Title: era (GTPase Era), Bordetella pertussis [Q7VW40]

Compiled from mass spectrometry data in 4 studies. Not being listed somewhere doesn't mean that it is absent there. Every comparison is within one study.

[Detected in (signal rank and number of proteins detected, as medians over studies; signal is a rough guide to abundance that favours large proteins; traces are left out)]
- cultured cells: rank 710 of 1500 (4 studies, 450 to 1600)

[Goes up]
- hfq deletion vs wild type, both in iron-depleted medium, in Bordetella pertussis Tohama I cultured in Steiner-Scholte medium: quantified only in hfq mutant iron-depleted (n=4)

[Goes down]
- hfq deletion vs wild type, both in iron-replete medium, in Bordetella pertussis Tohama I cultured in Steiner-Scholte medium: 2x (n=4)
- iron-depleted vs iron-replete medium, wild type, in Bordetella pertussis Tohama I cultured in Steiner-Scholte medium: quantified only in WT iron-replete (n=4)